# Pseudomonas putida Uncharacterized protein (PP_0430)

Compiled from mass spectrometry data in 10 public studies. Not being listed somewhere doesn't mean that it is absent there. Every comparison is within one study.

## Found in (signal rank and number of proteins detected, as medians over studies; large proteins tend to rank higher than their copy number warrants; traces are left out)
- cultured cells | #1300 of 2100 (9 studies, middle half 1300 to 1400)

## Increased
- evolved strain LSM1 vs parental strain JE3692, both in glucose minimal medium — cells of engineered Pseudomonas putida KT2440 strains — 3.5× (n=4)
- 50 uM PQQ vs DMSO, start-phase culture — Pseudomonas putida KT2440 cells — 1.6× (n=4)

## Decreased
- isoprenol vs no isoprenol — Pseudomonas putida KT2440 strain HGL0638 cultured in M9 glucose medium — 3× (n=3)